== RAD1 DNA repair protein RAD1 in Saccharomyces cerevisiae ==

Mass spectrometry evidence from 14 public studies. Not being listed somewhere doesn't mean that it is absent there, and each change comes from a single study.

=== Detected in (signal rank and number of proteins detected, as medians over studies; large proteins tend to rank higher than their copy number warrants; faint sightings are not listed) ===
• cultured cells — rank 1900 of 3900 (9 studies, middle half 1200 to 2400)

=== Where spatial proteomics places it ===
• nucleus — yeast cells

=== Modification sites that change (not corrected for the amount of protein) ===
• S1071 phosphorylation (P06777): Saccharomyces cerevisiae cells grown in SD medium | 8 days of starvation vs exponential growth, both untreated | 2.3-fold higher (n=3)
• S1071 phosphorylation (P06777): Saccharomyces cerevisiae BY4741 cells | starvation vs exponential growth | 2.2-fold higher (n=2)
• S40 phosphorylation (P06777): Saccharomyces cerevisiae BY4741 cells | starvation vs exponential growth | 2.7-fold lower (n=2)
• S579 phosphorylation (P06777): Saccharomyces cerevisiae cells grown in synthetic dextrose complete medium | rapamycin for 1 h vs untreated, in npr1 deletion cells | 2.5-fold lower (n=3)
• S579 phosphorylation (P06777): Saccharomyces cerevisiae wild-type cells grown in synthetic dextrose complete medium | nitrogen starvation vs exponential growth, wild type | 3.5-fold lower (n=6)
• T1072 phosphorylation (P06777): Saccharomyces cerevisiae BY4741 cells | starvation vs exponential growth | 2.7-fold higher (n=2)
• T575 phosphorylation (P06777): Saccharomyces cerevisiae wild-type cells grown in synthetic dextrose complete medium | nitrogen starvation vs exponential growth, wild type | 4.1-fold lower (n=6)